## Drosophila melanogaster Signal recognition particle 19 kDa protein (Srp19)

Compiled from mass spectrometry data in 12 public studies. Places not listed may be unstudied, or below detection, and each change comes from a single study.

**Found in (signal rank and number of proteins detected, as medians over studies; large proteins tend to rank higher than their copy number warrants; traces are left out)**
  testis — rank 1800 of 5700 (1 study)
  male accessory gland — rank 940 of 1500 (1 study)
  midgut — rank 1400 of 2400 (1 study)
  preblastoderm embryo extract — rank 1600 of 2500 (1 study)
  larva — rank 2300 of 5100 (2 studies, 1700 to 2800)
  prepupa — rank 2700 of 6900 (1 study)
  whole body — rank 2500 of 4900 (2 studies, 1800 to 3200)
  head — rank 3500 of 5800 (2 studies, 3400 to 3600)

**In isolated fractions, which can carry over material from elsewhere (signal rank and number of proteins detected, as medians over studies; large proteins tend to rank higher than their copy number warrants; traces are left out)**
  embryo, nucleus — rank 770 of 3600 (1 study)
  S2 cells, lipid droplets — rank 840 of 4100 (1 study)

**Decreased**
  dissected guts of adult female Drosophila melanogaster | P. entomophila infection (16 h) vs uninfected | 1.9-fold (n=5)
  midguts of w1118 Drosophila melanogaster animals | 0 h RPF vs -4 h RPF | 1.6-fold (n=4)